== Macaca fascicularis A0A2K5V2M6 (Mitochondrial import inner membrane translocase subunit TIM50) ==

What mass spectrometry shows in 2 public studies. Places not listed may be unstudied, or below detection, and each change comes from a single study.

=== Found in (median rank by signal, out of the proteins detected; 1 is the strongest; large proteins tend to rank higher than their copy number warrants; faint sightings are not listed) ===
cerebral cortex; #1900 of 5300 (1 study)
spinal cord; #2700 of 5200 (1 study)

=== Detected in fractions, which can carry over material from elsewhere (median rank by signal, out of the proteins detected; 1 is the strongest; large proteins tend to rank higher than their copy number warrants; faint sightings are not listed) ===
cerebral cortex, synaptosomes; #1800 of 7900 (1 study)